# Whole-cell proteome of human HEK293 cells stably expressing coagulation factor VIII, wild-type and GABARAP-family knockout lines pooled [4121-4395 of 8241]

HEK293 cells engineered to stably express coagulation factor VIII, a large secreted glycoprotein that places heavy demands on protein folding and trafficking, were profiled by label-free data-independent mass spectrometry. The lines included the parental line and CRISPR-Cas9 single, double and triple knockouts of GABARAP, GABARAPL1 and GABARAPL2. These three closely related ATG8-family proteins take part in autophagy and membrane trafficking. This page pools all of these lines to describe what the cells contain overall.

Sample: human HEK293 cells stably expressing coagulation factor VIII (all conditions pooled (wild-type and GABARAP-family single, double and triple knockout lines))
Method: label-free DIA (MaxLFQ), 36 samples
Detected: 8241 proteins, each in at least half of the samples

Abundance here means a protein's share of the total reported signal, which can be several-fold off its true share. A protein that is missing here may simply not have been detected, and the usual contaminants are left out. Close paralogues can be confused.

| symbol | protein name | share (ppm) |
| --- | --- | --- |
| GPN3 | GPN-loop GTPase 3 | 21 |
| TMOD1 | Tropomodulin-1 | 21 |
| CUSTOS | Protein CUSTOS | 21 |
| HMBOX1 | Homeobox-containing protein 1 | 21 |
| ITGA4 | Integrin alpha-4 | 21 |
| SIRT2 | NAD-dependent protein deacetylase sirtuin-2 | 21 |
| USP25 | Ubiquitin carboxyl-terminal hydrolase 25 | 21 |
| HSPA12A | Heat shock 70 kDa protein 12A | 21 |
| KGD4 | Alpha-ketoglutarate dehydrogenase component 4 | 21 |
| ATG16L1 | Autophagy-related protein 16-1 | 21 |
| CDYL | Chromodomain Y-like protein | 21 |
| DHX29 | ATP-dependent RNA helicase DHX29 | 21 |
| ATF7 | Cyclic AMP-dependent transcription factor ATF-7 | 21 |
| NCR3LG1 | Natural cytotoxicity triggering receptor 3 ligand 1 | 21 |
| ELP5 | Elongator complex protein 5 | 21 |
| NADSYN1 | Glutamine-dependent NAD(+) synthetase | 21 |
| PTPMT1 | Phosphatidylglycerophosphatase and protein-tyrosine phosphatase 1 | 21 |
| LAMB1 | Laminin subunit beta-1 | 21 |
| UBAC1 | Ubiquitin-associated domain-containing protein 1 | 21 |
| RDH13 | Retinol dehydrogenase 13 | 21 |
| COQ5 | 2-methoxy-6-polyprenyl-1,4-benzoquinol methylase, mitochondrial | 21 |
| STARD3NL | STARD3 N-terminal-like protein | 21 |
| RADX | RPA-related protein RADX | 21 |
| CERS6 | Ceramide synthase 6 | 21 |
| MAN2B1 | Lysosomal alpha-mannosidase | 21 |
| SMG8 | Nonsense-mediated mRNA decay factor SMG8 | 21 |
| CFAP45 | Cilia- and flagella-associated protein 45 | 21 |
| COL6A1 | Collagen alpha-1(VI) chain | 21 |
| GAB1 | GRB2-associated-binding protein 1 | 21 |
| KLHL11 | Kelch-like protein 11 | 21 |
| DNAJB12 | DnaJ homolog subfamily B member 12 | 21 |
| EXOC2 | Exocyst complex component 2 | 21 |
| NKAPD1 | Uncharacterized protein NKAPD1 | 21 |
| TTF2 | Transcription termination factor 2 | 21 |
| NT5DC3 | 5'-nucleotidase domain-containing protein 3 | 21 |
| TSC22D2 | TSC22 domain family protein 2 | 21 |
| SPTY2D1 | Protein SPT2 homolog | 21 |
| COQ8B | Atypical kinase COQ8B, mitochondrial | 21 |
| OXNAD1 | Oxidoreductase NAD-binding domain-containing protein 1 | 21 |
| TSEN54 | tRNA-splicing endonuclease subunit Sen54 | 21 |
| PRPH | Peripherin | 21 |
| CNOT11 | CCR4-NOT transcription complex subunit 11 | 21 |
| PEX19 | Peroxisomal biogenesis factor 19 | 21 |
| PRPF39 | Pre-mRNA-processing factor 39 | 21 |
| SH3PXD2B | SH3 and PX domain-containing protein 2B | 21 |
| ITSN2 | Intersectin-2 | 21 |
| RALGAPA1 | Ral GTPase-activating protein subunit alpha-1 | 21 |
| GIT2 | ARF GTPase-activating protein GIT2 | 21 |
| IQGAP2 | Ras GTPase-activating-like protein IQGAP2 | 21 |
| RPS6KB2 | Ribosomal protein S6 kinase beta-2 | 21 |
| ISCA2 | Iron-sulfur cluster assembly 2 homolog, mitochondrial | 21 |
| PKP3 | Plakophilin-3 | 21 |
| HMGCL | Hydroxymethylglutaryl-CoA lyase, mitochondrial | 21 |
| LANCL2 | LanC-like protein 2 | 21 |
| PKLR | Pyruvate kinase PKLR | 21 |
| OPA3 | Optic atrophy 3 protein | 21 |
| POLB | DNA polymerase beta | 21 |
| WDFY1 | WD repeat and FYVE domain-containing protein 1 | 21 |
| DNAJC12 | DnaJ homolog subfamily C member 12 | 21 |
| GFM2 | Ribosome-releasing factor 2, mitochondrial | 21 |
| CCDC59 | Thyroid transcription factor 1-associated protein 26 | 21 |
| SRGAP2 | SLIT-ROBO Rho GTPase-activating protein 2 | 21 |
| POLR2I | DNA-directed RNA polymerase II subunit RPB9 | 21 |
| SCRN2 | Secernin-2 | 21 |
| BAG5 | BAG family molecular chaperone regulator 5 | 20 |
| KDM2B | Lysine-specific demethylase 2B | 20 |
| STX17 | Syntaxin-17 | 20 |
| MIEF1 | Mitochondrial dynamics protein MIEF1 | 20 |
| LRRFIP2 | Leucine-rich repeat flightless-interacting protein 2 | 20 |
| DDX11 | ATP-dependent DNA helicase DDX11 | 20 |
| LGALS3 | Galectin-3 | 20 |
| SNX15 | Sorting nexin-15 | 20 |
| POP7 | Ribonuclease P protein subunit p20 | 20 |
| KIF22 | Kinesin-like protein KIF22 | 20 |
| MEAK7 | MTOR-associated protein MEAK7 | 20 |
| UQCC6 | Ubiquinol-cytochrome c reductase complex assembly factor 6 | 20 |
| FITM2 | Acyl-coenzyme A diphosphatase FITM2 | 20 |
| RUFY2 | RUN and FYVE domain-containing protein 2 | 20 |
| SCNM1 | Sodium channel modifier 1 | 20 |
| RBM38 | RNA-binding protein 38 | 20 |
| ARFGAP3 | ADP-ribosylation factor GTPase-activating protein 3 | 20 |
| TUBGCP6 | Gamma-tubulin complex component 6 | 20 |
| SFSWAP | Splicing factor, suppressor of white-apricot homolog | 20 |
| SMYD5 | Protein-lysine N-trimethyltransferase SMYD5 | 20 |
| TMEM126A | Transmembrane protein 126A | 20 |
| DCTN5 | Dynactin subunit 5 | 20 |
| CIAO2A | Cytosolic iron-sulfur assembly component 2A | 20 |
| ATM | Serine-protein kinase ATM | 20 |
| ACTR6 | Actin-related protein 6 | 20 |
| LGALSL | Galectin-related protein | 20 |
| TMEM177 | Transmembrane protein 177 | 20 |
| SELENOF | Selenoprotein F | 20 |
| MPC1 | Mitochondrial pyruvate carrier 1 | 20 |
| TUSC2 | Tumor suppressor candidate 2 | 20 |
| ARMC10 | Armadillo repeat-containing protein 10 | 20 |
| KIF18B | Kinesin-like protein KIF18B | 20 |
| NAV1 | Neuron navigator 1 | 20 |
| YES1 | Tyrosine-protein kinase Yes | 20 |
| LIN7A | Protein lin-7 homolog A | 20 |
| CARMIL1 | F-actin-uncapping protein LRRC16A | 20 |
| DDB2 | DNA damage-binding protein 2 | 20 |
| TRAF6 | TNF receptor-associated factor 6 | 20 |
| LRIF1 | Ligand-dependent nuclear receptor-interacting factor 1 | 20 |
| ARHGAP19 | Rho GTPase-activating protein 19 | 20 |
| CHMP4A | Charged multivesicular body protein 4a | 20 |
| BRD3 | Bromodomain-containing protein 3 | 20 |
| RRP9 | U3 small nucleolar RNA-interacting protein 2 | 20 |
| ENDOD1 | Endonuclease domain-containing 1 protein | 20 |
| FOXRED1 | FAD-dependent oxidoreductase domain-containing protein 1 | 20 |
| VPS72 | Vacuolar protein sorting-associated protein 72 homolog | 20 |
| PHKA1 | Phosphorylase b kinase regulatory subunit alpha, skeletal muscle isoform | 20 |
| WDR7 | WD repeat-containing protein 7 | 20 |
| NOP9 | Nucleolar protein 9 | 20 |
| PFKFB2 | 6-phosphofructo-2-kinase/fructose-2,6-bisphosphatase 2 | 20 |
| FKBP15 | FK506-binding protein 15 | 20 |
| CTCF | Transcriptional repressor CTCF | 20 |
| MED8 | Mediator of RNA polymerase II transcription subunit 8 | 20 |
| GOLGA3 | Golgin subfamily A member 3 | 20 |
| GOLGA5 | Golgin subfamily A member 5 | 20 |
| GGA3 | ADP-ribosylation factor-binding protein GGA3 | 20 |
| CSNK1G3 | Casein kinase I isoform gamma-3 | 20 |
| TNIP1 | TNFAIP3-interacting protein 1 | 20 |
| RALGAPB | Ral GTPase-activating protein subunit beta | 20 |
| MYL6B | Myosin light chain 6B | 20 |
| ZCCHC17 | Zinc finger CCHC domain-containing protein 17 | 20 |
| RRP36 | Ribosomal RNA processing protein 36 homolog | 20 |
| TUBE1 | Tubulin epsilon chain | 20 |
| RNGTT | mRNA-capping enzyme | 20 |
| MED14 | Mediator of RNA polymerase II transcription subunit 14 | 20 |
| UXT | Protein UXT | 20 |
| RNASET2 | Ribonuclease T2 | 20 |
| VPS13C | Intermembrane lipid transfer protein VPS13C | 20 |
| Q6ZSR9 | Uncharacterized protein FLJ45252 | 20 |
| SLC35B2 | Adenosine 3'-phospho 5'-phosphosulfate transporter 1 | 20 |
| NFRKB | Nuclear factor related to kappa-B-binding protein | 20 |
| GFPT2 | Glutamine--fructose-6-phosphate aminotransferase [isomerizing] 2 | 20 |
| AKT1 | RAC-alpha serine/threonine-protein kinase | 20 |
| NMNAT1 | Nicotinamide/nicotinic acid mononucleotide adenylyltransferase 1 | 20 |
| CCDC93 | Coiled-coil domain-containing protein 93 | 20 |
| CDK6 | Cyclin-dependent kinase 6 | 20 |
| SPEN | Msx2-interacting protein | 20 |
| SLC38A2 | Sodium-coupled neutral amino acid symporter 2 | 20 |
| CMC1 | COX assembly mitochondrial protein homolog | 20 |
| ZBTB8OS | Protein archease | 20 |
| YPEL5 | Protein yippee-like 5 | 20 |
| COMMD5 | COMM domain-containing protein 5 | 20 |
| AATF | Protein AATF | 20 |
| ASB3 | Ankyrin repeat and SOCS box protein 3 | 20 |
| HOOK1 | Protein Hook homolog 1 | 20 |
| TMEM161A | Transmembrane protein 161A | 20 |
| TNFRSF10B | Tumor necrosis factor receptor superfamily member 10B | 20 |
| SAMD4A | Protein Smaug homolog 1 | 20 |
| FTH1 | Ferritin heavy chain | 20 |
| PDPK1 | 3-phosphoinositide-dependent protein kinase 1 | 20 |
| TADA3 | Transcriptional adapter 3 | 20 |
| MTARC1 | Mitochondrial amidoxime-reducing component 1 | 20 |
| UCKL1 | Uridine-cytidine kinase-like 1 | 20 |
| KTI12 | Protein KTI12 homolog | 20 |
| IKBKB | Inhibitor of nuclear factor kappa-B kinase subunit beta | 20 |
| FLAD1 | FAD synthase | 20 |
| INTS9 | Integrator complex subunit 9 | 20 |
| SMDT1 | Essential MCU regulator, mitochondrial | 20 |
| ANKHD1 | Ankyrin repeat and KH domain-containing protein 1 | 20 |
| CDCA8 | Borealin | 20 |
| ZNHIT6 | Box C/D snoRNA protein 1 | 20 |
| MAN1A2 | Mannosyl-oligosaccharide 1,2-alpha-mannosidase IB | 20 |
| TSC2 | Tuberin | 20 |
| PML | Protein PML | 20 |
| PJA2 | E3 ubiquitin-protein ligase Praja-2 | 20 |
| MAPK12 | Mitogen-activated protein kinase 12 | 20 |
| INPPL1 | Phosphatidylinositol 3,4,5-trisphosphate 5-phosphatase 2 | 20 |
| TMEM14C | Transmembrane protein 14C | 20 |
| CBR3 | Carbonyl reductase [NADPH] 3 | 20 |
| GTF2H2 | General transcription factor IIH subunit 2 | 20 |
| GPX4 | Phospholipid hydroperoxide glutathione peroxidase GPX4 | 20 |
| XIAP | E3 ubiquitin-protein ligase XIAP | 20 |
| ZFPL1 | Zinc finger protein-like 1 | 20 |
| CDC26 | Anaphase-promoting complex subunit CDC26 | 20 |
| CDC7 | Cell division cycle 7-related protein kinase | 20 |
| SNCB | Beta-synuclein | 20 |
| NCOR2 | Nuclear receptor corepressor 2 | 20 |
| PARVA | Alpha-parvin | 20 |
| EFL1 | Elongation factor-like GTPase 1 | 20 |
| PRKCI | Protein kinase C iota type | 20 |
| H2AC7 | Histone H2A type 1-D | 20 |
| AP1G2 | AP-1 complex subunit gamma-like 2 | 20 |
| NSUN5 | 28S rRNA (cytosine-C(5))-methyltransferase | 20 |
| INTS1 | Integrator complex subunit 1 | 20 |
| B4GALT1 | Beta-1,4-galactosyltransferase 1 | 20 |
| IMP3 | U3 small nucleolar ribonucleoprotein protein IMP3 | 20 |
| AGO1 | Protein argonaute-1 | 20 |
| SPOUT1 | 28S rRNA (uridine-N(3))-methyltransferase | 20 |
| NEU1 | Sialidase-1 | 20 |
| MRPL42 | Large ribosomal subunit protein mL42 | 19 |
| PLGRKT | Plasminogen receptor (KT) | 19 |
| ARG2 | Arginase-2, mitochondrial | 19 |
| SLC39A10 | Zinc transporter ZIP10 | 19 |
| MAP3K4 | Mitogen-activated protein kinase kinase kinase 4 | 19 |
| CREBBP | CREB-binding protein | 19 |
| CENPH | Centromere protein H | 19 |
| ORMDL1 | ORM1-like protein 1 | 19 |
| COX7A2L | Cytochrome c oxidase subunit 7A2-like, mitochondrial | 19 |
| FUNDC2 | FUN14 domain-containing protein 2 | 19 |
| TOPBP1 | DNA topoisomerase 2-binding protein 1 | 19 |
| L3MBTL3 | Lethal(3)malignant brain tumor-like protein 3 | 19 |
| RNF126 | E3 ubiquitin-protein ligase RNF126 | 19 |
| DGUOK | Deoxyguanosine kinase, mitochondrial | 19 |
| RPL22L1 | Ribosomal protein eL22-like | 19 |
| ODR4 | Protein odr-4 homolog | 19 |
| MED19 | Mediator of RNA polymerase II transcription subunit 19 | 19 |
| POLR3D | DNA-directed RNA polymerase III subunit RPC4 | 19 |
| ZNF330 | Zinc finger protein 330 | 19 |
| ATR | Serine/threonine-protein kinase ATR | 19 |
| INO80E | INO80 complex subunit E | 19 |
| CNNM4 | Metal transporter CNNM4 | 19 |
| DCAKD | Dephospho-CoA kinase domain-containing protein | 19 |
| RNF25 | E3 ubiquitin-protein ligase RNF25 | 19 |
| PGGT1B | Geranylgeranyl transferase type-1 subunit beta | 19 |
| SNX18 | Sorting nexin-18 | 19 |
| PTPRA | Receptor-type tyrosine-protein phosphatase alpha | 19 |
| NCKIPSD | NCK-interacting protein with SH3 domain | 19 |
| RETREG3 | Reticulophagy regulator 3 | 19 |
| NFYA | Nuclear transcription factor Y subunit alpha | 19 |
| PRKACB | cAMP-dependent protein kinase catalytic subunit beta | 19 |
| ANKZF1 | tRNA endonuclease ANKZF1 | 19 |
| GPALPP1 | GPALPP motifs-containing protein 1 | 19 |
| TBC1D23 | TBC1 domain family member 23 | 19 |
| MPP2 | MAGUK p55 subfamily member 2 | 19 |
| VPS35L | VPS35 endosomal protein-sorting factor-like | 19 |
| THEM6 | Protein THEM6 | 19 |
| PSMG4 | Proteasome assembly chaperone 4 | 19 |
| ETHE1 | Persulfide dioxygenase ETHE1, mitochondrial | 19 |
| TMEM147 | BOS complex subunit TMEM147 | 19 |
| BMS1 | Ribosome biogenesis protein BMS1 homolog | 19 |
| GPT2 | Alanine aminotransferase 2 | 19 |
| DDX55 | ATP-dependent RNA helicase DDX55 | 19 |
| CSRP1 | Cysteine and glycine-rich protein 1 | 19 |
| SNX7 | Sorting nexin-7 | 19 |
| USP37 | Ubiquitin carboxyl-terminal hydrolase 37 | 19 |
| ANAPC5 | Anaphase-promoting complex subunit 5 | 19 |
| NDUFA1 | NADH dehydrogenase [ubiquinone] 1 alpha subcomplex subunit 1 | 19 |
| CHCHD5 | Coiled-coil-helix-coiled-coil-helix domain-containing protein 5 | 19 |
| RAB12 | Ras-related protein Rab-12 | 19 |
| TTC38 | Tetratricopeptide repeat protein 38 | 19 |
| KIF3A | Kinesin-like protein KIF3A | 19 |
| NGLY1 | Peptide-N(4)-(N-acetyl-beta-glucosaminyl)asparagine amidase | 19 |
| PAGR1 | PAXIP1-associated glutamate-rich protein 1 | 19 |
| VCPIP1 | Deubiquitinating protein VCPIP1 | 19 |
| BSDC1 | BSD domain-containing protein 1 | 19 |
| TCEAL4 | Transcription elongation factor A protein-like 4 | 19 |
| ALDH4A1 | Delta-1-pyrroline-5-carboxylate dehydrogenase, mitochondrial | 19 |
| NUMB | Protein numb homolog | 19 |
| MARS2 | Methionine--tRNA ligase, mitochondrial | 19 |
| IRS2 | Insulin receptor substrate 2 | 19 |
| ARAF | Serine/threonine-protein kinase A-Raf | 19 |
| BBX | HMG box transcription factor BBX | 19 |
| DENND10 | DENN domain-containing protein 10 | 19 |
| SDHD | Succinate dehydrogenase [ubiquinone] cytochrome b small subunit, mitochondrial | 19 |
| TBC1D24 | TBC1 domain family member 24 | 19 |
| ANAPC4 | Anaphase-promoting complex subunit 4 | 19 |
| GALE | UDP-glucose 4-epimerase | 19 |
| AKAP17A | A-kinase anchor protein 17A | 19 |
| KCNAB2 | Voltage-gated potassium channel subunit beta-2 | 19 |
| ZNF787 | Zinc finger protein 787 | 19 |
| NEDD4L | E3 ubiquitin-protein ligase NEDD4-like | 19 |
| TMEM19 | Transmembrane protein 19 | 19 |
| MAD2L2 | Mitotic spindle assembly checkpoint protein MAD2B | 19 |
| CD59 | CD59 glycoprotein | 19 |
| SP1 | Transcription factor Sp1 | 19 |
| RSRC1 | Serine/Arginine-related protein 53 | 19 |
| SMYD3 | Histone-lysine N-methyltransferase SMYD3 | 19 |
| ENOSF1 | Mitochondrial enolase superfamily member 1 | 19 |
| SLU7 | Pre-mRNA-splicing factor SLU7 | 19 |
| MED24 | Mediator of RNA polymerase II transcription subunit 24 | 19 |
| PKP4 | Plakophilin-4 | 19 |